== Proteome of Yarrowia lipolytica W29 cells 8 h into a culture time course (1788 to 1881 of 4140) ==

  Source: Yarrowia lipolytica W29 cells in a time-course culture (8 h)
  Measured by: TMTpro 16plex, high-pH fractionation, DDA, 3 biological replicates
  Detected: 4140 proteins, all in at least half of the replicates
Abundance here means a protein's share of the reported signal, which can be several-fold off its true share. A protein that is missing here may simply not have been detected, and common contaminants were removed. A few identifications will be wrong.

Gene or accession,Description,Abundance (%)
YALI_ATCC20460_C006790.1,Note:Similar to bud22 Protein bud22 (Schizosaccharomyces pombe (strain 972 / ATCC 24843)),0.011
YALI_ATCC20460_E002700.1,Note:Similar to rrp41 Exosome complex component Rrp41 (Pyrococcus horikoshii (strain ATCC 700860 / DSM 12428 / JCM 9974 / NBRC 100139 / OT-3)),0.011
ATP23,Note:Similar to ATP23 Mitochondrial inner membrane protease ATP23 (Yarrowia lipolytica (strain CLIB 122 / E 150)),0.011
YALI_ATCC20460_B009360.1,Note:Similar to not2 General negative regulator of transcription subunit 2 (Schizosaccharomyces pombe (strain 972 / ATCC 24843)),0.011
YALI_ATCC20460_A001700.1,Note:Similar to NOP53 Ribosome biogenesis protein NOP53 (Saccharomyces cerevisiae (strain ATCC 204508 / S288c)),0.011
YALI_ATCC20460_C005760.1,Note:Similar to scd1 Rho guanine nucleotide exchange factor scd1 (Schizosaccharomyces pombe (strain 972 / ATCC 24843)),0.011
YALI_ATCC20460_F012880.1,Note:Similar to mot1 TATA-binding protein-associated factor mot1 (Aspergillus fumigatus (strain CBS 144.89 / FGSC A1163 / CEA10)),0.011
YALI_ATCC20460_D010850.1,Note:Similar to mug134 mRNA stability protein mug134 (Schizosaccharomyces pombe (strain 972 / ATCC 24843)),0.011
YALI_ATCC20460_E004260.1,Note:Similar to SCJ1 DnaJ-related protein SCJ1 (Saccharomyces cerevisiae (strain ATCC 204508 / S288c)),0.011
YALI_ATCC20460_F003920.1,Note:Protein of unknown function,0.011
YALI_ATCC20460_A000390.1,Note:Similar to ENA1 Sodium/potassium exporting P-type ATPase 1 (Schwanniomyces occidentalis),0.011
FAL1,Note:Similar to FAL1 ATP-dependent RNA helicase FAL1 (Yarrowia lipolytica (strain CLIB 122 / E 150)),0.011
YALI_ATCC20460_E006490.1,Note:Similar to ERG1 Squalene epoxidase ERG1 (Candida albicans (strain SC5314 / ATCC MYA-2876)),0.011
YALI_ATCC20460_B009210.1,Note:Similar to UBC9 SUMO-conjugating enzyme UBC9 (Saccharomyces cerevisiae (strain ATCC 204508 / S288c)),0.011
YALI_ATCC20460_F006190.1,Note:Similar to CNTE1 Acyl-CoA hydrolase 1 (Arabidopsis thaliana),0.011
YALI_ATCC20460_E003690.1,Note:Similar to SCY1 Protein kinase-like protein SCY1 (Saccharomyces cerevisiae (strain ATCC 204508 / S288c)),0.011
YALI_ATCC20460_E005650.1,Note:Protein of unknown function,0.011
YALI_ATCC20460_C003920.1,Note:Similar to SPAC1527.03 Uncharacterized HTH La-type RNA-binding protein C1527.03 (Schizosaccharomyces pombe (strain 972 / ATCC 24843)),0.011
YALI_ATCC20460_F012920.1,Note:Similar to DCS1 m7GpppX diphosphatase (Saccharomyces cerevisiae (strain ATCC 204508 / S288c)),0.011
YALI_ATCC20460_B002960.1,Note:Similar to 4CL1 4-coumarate-CoA ligase 1 (Narcissus pseudonarcissus),0.011
YALI_ATCC20460_E008050.1,Note:Similar to SPBC211.03c Uncharacterized protein C211.03 (Schizosaccharomyces pombe (strain 972 / ATCC 24843)),0.011
YALI_ATCC20460_D009200.1,Note:Similar to fmo1 Thiol-specific monooxygenase (Schizosaccharomyces pombe (strain 972 / ATCC 24843)),0.011
YALI_ATCC20460_F008260.1,Note:Protein of unknown function,0.011
YALI_ATCC20460_D005790.1,Note:Similar to SOF1 Protein SOF1 (Saccharomyces cerevisiae (strain ATCC 204508 / S288c)),0.011
YALI_ATCC20460_A002310.1,Note:Similar to mit(1)15 Centromere/kinetochore protein zw10 (Drosophila grimshawi),0.011
YALI_ATCC20460_D010480.1,Note:Similar to Sugct Succinyl-CoA:glutarate CoA-transferase (Mus musculus),0.011
MAD1,Note:Similar to MAD1 Spindle assembly checkpoint component MAD1 (Yarrowia lipolytica (strain CLIB 122 / E 150)),0.011
MHR1,Note:Similar to MHR1 Large ribosomal subunit protein mL67 (Yarrowia lipolytica (strain CLIB 122 / E 150)),0.011
YALI_ATCC20460_E012590.1,Note:Similar to SPAC3H5.09c UPF0648 protein C3H5.09c (Schizosaccharomyces pombe (strain 972 / ATCC 24843)),0.011
YALI_ATCC20460_F005720.1,Note:Protein of unknown function,0.011
YALI_ATCC20460_F009370.1,Note:Similar to toa2 Transcription initiation factor IIA subunit 2 (Emericella nidulans (strain FGSC A4 / ATCC 38163 / CBS 112.46 / NRRL 194 / M139)),0.011
YALI_ATCC20460_F012680.1,Note:Similar to mug14 Meiotically up-regulated gene 14 protein (Schizosaccharomyces pombe (strain 972 / ATCC 24843)),0.011
YALI_ATCC20460_F003450.1,Note:Similar to RGN Regucalcin (Gallus gallus),0.011
YALI_ATCC20460_D009470.1,Note:Similar to YALI0D23243g Eukaryotic translation initiation factor 3 subunit K (Yarrowia lipolytica (strain CLIB 122 / E 150)),0.011
YALI_ATCC20460_F012350.1,Note:Similar to fabG 3-oxoacyl-[acyl-carrier-protein] reductase FabG (Chlamydia trachomatis serovar D (strain ATCC VR-885 / DSM 19411 / UW-3/Cx)),0.011
PNO1,Note:Similar to PNO1 Pre-rRNA-processing protein PNO1 (Yarrowia lipolytica (strain CLIB 122 / E 150)),0.011
YALI_ATCC20460_C008200.1,Note:Similar to pkp1,0.011
YALI_ATCC20460_F001910.1,Note:Protein of unknown function,0.011
YALI_ATCC20460_C005090.1,Note:Similar to SWI6 Transcription factor SWI6 (Pyricularia oryzae (strain 70-15 / ATCC MYA-4617 / FGSC 8958)),0.011
YALI_ATCC20460_E004750.1,Note:Similar to moxY FAD-binding monooxygenase moxY (Dothistroma septosporum),0.011
YALI_ATCC20460_E014460.1,"Note:Similar to apaH Bis(5'-nucleosyl)-tetraphosphatase, symmetrical (Janthinobacterium sp. (strain Marseille))",0.011
CCS1,Note:Similar to CCS1 Superoxide dismutase 1 copper chaperone (Yarrowia lipolytica (strain CLIB 122 / E 150)),0.011
YALI_ATCC20460_D002190.1,"Note:Similar to OMS1 Methyltransferase OMS1, mitochondrial (Saccharomyces cerevisiae (strain ATCC 204508 / S288c))",0.011
YALI_ATCC20460_D003820.1,"Note:Similar to SHB17 Sedoheptulose 1,7-bisphosphatase (Saccharomyces cerevisiae (strain ATCC 204508 / S288c))",0.011
YALI_ATCC20460_F003860.1,Note:Similar to SPAC1687.19c Queuine tRNA-ribosyltransferase catalytic subunit (Schizosaccharomyces pombe (strain 972 / ATCC 24843)),0.011
YALI_ATCC20460_C005540.1,Note:Similar to KRE6 Beta-glucan synthesis-associated protein KRE6 (Saccharomyces cerevisiae (strain ATCC 204508 / S288c)),0.011
YALI_ATCC20460_F001290.1,Note:Similar to CST26 2-acyl-1-lysophosphatidylinositol acyltransferase (Saccharomyces cerevisiae (strain ATCC 204508 / S288c)),0.011
YALI_ATCC20460_E006180.1,Note:Protein of unknown function,0.011
SWC4,Note:Similar to SWC4 SWR1-complex protein 4 (Yarrowia lipolytica (strain CLIB 122 / E 150)),0.011
YALI_ATCC20460_B000300.1,Note:Similar to SPBC3D6.06c Ribose-phosphate pyrophosphokinase 5 (Schizosaccharomyces pombe (strain 972 / ATCC 24843)),0.011
YALI_ATCC20460_C004600.1,Note:Similar to ECM38 Glutathione hydrolase proenzyme (Saccharomyces cerevisiae (strain ATCC 204508 / S288c)),0.011
YALI_ATCC20460_E001210.1,Note:Similar to SDA1 Protein SDA1 (Saccharomyces cerevisiae (strain ATCC 204508 / S288c)),0.011
YALI_ATCC20460_F011740.1,Note:Similar to SPAC23C4.09c Uncharacterized protein C23C4.09c (Schizosaccharomyces pombe (strain 972 / ATCC 24843)),0.011
YALI_ATCC20460_E003910.1,Note:Similar to aasdhppt L-aminoadipate-semialdehyde dehydrogenase-phosphopantetheinyl transferase (Xenopus laevis),0.011
YALI_ATCC20460_A003030.1,Note:Similar to MPE1 Protein MPE1 (Saccharomyces cerevisiae (strain ATCC 204508 / S288c)),0.011
YALI_ATCC20460_D002180.1,Note:Similar to RRP4 Exosome complex component RRP4 (Saccharomyces cerevisiae (strain ATCC 204508 / S288c)),0.011
YALI_ATCC20460_D010640.1,Note:Similar to ERV1 Mitochondrial FAD-linked sulfhydryl oxidase ERV1 (Saccharomyces cerevisiae (strain ATCC 204508 / S288c)),0.011
YALI_ATCC20460_E012830.1,Note:Similar to MAM3 Protein MAM3 (Saccharomyces cerevisiae (strain ATCC 204508 / S288c)),0.011
YALI_ATCC20460_F010550.1,Note:Similar to AN10108 Uncharacterized protein AN0679 (Emericella nidulans (strain FGSC A4 / ATCC 38163 / CBS 112.46 / NRRL 194 / M139)),0.011
tpk1,Note:Similar to TPK2 cAMP-dependent protein kinase type 2 (Saccharomyces cerevisiae (strain ATCC 204508 / S288c)),0.011
YALI_ATCC20460_F001470.1,Note:Protein of unknown function,0.011
YALI_ATCC20460_C002320.1,Note:Protein of unknown function,0.011
YALI_ATCC20460_F011830.1,Note:Similar to GRXC6 Glutaredoxin-C6 (Oryza sativa subsp. japonica),0.011
CYM1,"Note:Similar to CYM1 Presequence protease, mitochondrial (Yarrowia lipolytica (strain CLIB 122 / E 150))",0.011
YALI_ATCC20460_A004010.1,Note:Protein of unknown function,0.011
YALI_ATCC20460_F010070.1,Note:Similar to GAL7 Galactose-1-phosphate uridylyltransferase (Kluyveromyces lactis (strain ATCC 8585 / CBS 2359 / DSM 70799 / NBRC 1267 / NRRL Y-1140 / WM37)),0.011
SIP5,Note:Similar to SIP5 Protein SIP5 (Yarrowia lipolytica (strain CLIB 122 / E 150)),0.011
YALI_ATCC20460_C001880.1,Note:Similar to imp-2 Intramembrane protease 2 (Caenorhabditis elegans),0.011
YALI_ATCC20460_E004790.1,Note:Protein of unknown function,0.011
YALI_ATCC20460_B002340.1,Note:Similar to PAN6 Pantoate--beta-alanine ligase (Saccharomyces cerevisiae (strain ATCC 204508 / S288c)),0.011
YALI_ATCC20460_F005660.1,Note:Similar to MAS2 Mitochondrial-processing peptidase subunit alpha (Saccharomyces cerevisiae (strain ATCC 204508 / S288c)),0.011
YALI_ATCC20460_E004230.1,Note:Protein of unknown function,0.011
YALI_ATCC20460_C000850.1,"Note:Similar to ndufaf5 Arginine-hydroxylase NDUFAF5, mitochondrial (Danio rerio)",0.011
YALI_ATCC20460_D001770.1,Note:Similar to MSN5 Protein MSN5 (Saccharomyces cerevisiae (strain ATCC 204508 / S288c)),0.011
YALI_ATCC20460_D001420.1,Note:Protein of unknown function,0.011
YALI_ATCC20460_B001150.1,Note:Protein of unknown function,0.011
YALI_ATCC20460_B002880.1,Note:Similar to ssn6 General transcriptional corepressor ssn6 (Schizosaccharomyces pombe (strain 972 / ATCC 24843)),0.011
YALI_ATCC20460_F013070.1,Note:Similar to SPBC29A3.06 Probable U3 small nucleolar RNA-associated protein 18 (Schizosaccharomyces pombe (strain 972 / ATCC 24843)),0.011
YALI_ATCC20460_D000100.1,Note:Similar to EMW1 Essential for maintenance of the cell wall protein 1 (Saccharomyces cerevisiae (strain ATCC 204508 / S288c)),0.011
och1,"Note:Similar to OCH1 Initiation-specific alpha-1,6-mannosyltransferase (Candida albicans (strain SC5314 / ATCC MYA-2876))",0.011
YALI_ATCC20460_B006640.1,Note:Similar to YBR242W 5'-deoxynucleotidase YBR242W (Saccharomyces cerevisiae (strain ATCC 204508 / S288c)),0.011
YALI_ATCC20460_C005140.1,Note:Similar to RPB4 DNA-directed RNA polymerase II subunit RPB4 (Saccharomyces cerevisiae (strain ATCC 204508 / S288c)),0.011
YALI_ATCC20460_F009630.1,Note:Protein of unknown function,0.011
YALI_ATCC20460_D007800.1,Note:Similar to SRO77 Lethal(2) giant larvae protein homolog SRO77 (Saccharomyces cerevisiae (strain ATCC 204508 / S288c)),0.01
YALI_ATCC20460_C007390.1,"Note:Similar to atp12 Protein atp12, mitochondrial (Schizosaccharomyces pombe (strain 972 / ATCC 24843))",0.01
YALI_ATCC20460_A002970.1,Note:Protein of unknown function,0.01
YALI_ATCC20460_F005020.1,Note:Similar to SPAC2E1P5.03 Uncharacterized J domain-containing protein C2E1P5.03 (Schizosaccharomyces pombe (strain 972 / ATCC 24843)),0.01
LIP3,Note:Similar to LIP3 Lipase 3 (Yarrowia lipolytica (strain CLIB 122 / E 150)),0.01
YALI_ATCC20460_D000430.1,Note:Similar to rho1 GTP-binding protein rho1 (Schizosaccharomyces pombe (strain 972 / ATCC 24843)),0.01
APT1,Note:Similar to APT1 Adenine phosphoribosyltransferase (Yarrowia lipolytica (strain CLIB 122 / E 150)),0.01
YALI_ATCC20460_E011540.1,Note:Similar to nuo20.9 NADH-ubiquinone oxidoreductase 20.9 kDa subunit (Neurospora crassa (strain ATCC 24698 / 74-OR23-1A / CBS 708.71 / DSM 1257 / FGSC 987)),0.01
YALI_ATCC20460_E000460.1,Note:Similar to pol5 rDNA transcriptional regulator pol5 (Schizosaccharomyces pombe (strain 972 / ATCC 24843)),0.01
IML2,Note:Similar to IML2 Inclusion body clearance protein IML2 (Yarrowia lipolytica (strain CLIB 122 / E 150)),0.01
DIM1,Note:Similar to DIM1 Dimethyladenosine transferase (Yarrowia lipolytica (strain CLIB 122 / E 150)),0.01